== adk (Adenylate kinase) in Proteus mirabilis ==

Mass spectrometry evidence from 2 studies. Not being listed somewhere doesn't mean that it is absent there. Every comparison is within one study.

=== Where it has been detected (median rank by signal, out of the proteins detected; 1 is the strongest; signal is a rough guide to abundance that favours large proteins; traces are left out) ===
- biofilm (Proteus mirabilis with Escherichia coli); rank 140 of 5300 (1 study)
- biofilm (Proteus mirabilis with Escherichia coli with Enterococcus faecalis); rank 150 of 5700 (1 study)
- biofilm (Proteus mirabilis with Enterococcus faecalis); rank 180 of 5000 (1 study)
- cultured cells; rank 130 of 1700 (1 study)